## ALA3 Phospholipid-transporting ATPase 3, Arabidopsis thaliana

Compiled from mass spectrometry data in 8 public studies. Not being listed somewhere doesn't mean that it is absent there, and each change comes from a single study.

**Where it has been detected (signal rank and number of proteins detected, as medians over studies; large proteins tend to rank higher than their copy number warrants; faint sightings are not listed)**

root: no. 2700 of 7100 (4 studies, 2200 to 3300)
cell suspension culture: no. 3300 of 4800 (1 study)

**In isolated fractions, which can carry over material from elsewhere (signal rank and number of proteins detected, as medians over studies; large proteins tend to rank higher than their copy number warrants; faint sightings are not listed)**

cultured cells, clathrin-coated vesicles: no. 860 of 3400 (1 study)
root, plasma membrane: no. 1000 of 4800 (1 study)

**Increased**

Arabidopsis thaliana Col-0 plants; nitrogen starvation vs control with nitrogen: 1.7-fold (n=4)